Cavia porcellus Uncharacterized protein (MYL1) [A0A286Y363]

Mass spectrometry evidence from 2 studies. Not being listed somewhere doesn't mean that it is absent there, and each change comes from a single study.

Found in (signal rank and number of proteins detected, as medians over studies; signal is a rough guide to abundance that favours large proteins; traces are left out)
cochlea | rank 130 of 1300 (1 study)
sclera | rank 380 of 6100 (1 study)
choroid | rank 2400 of 6700 (1 study)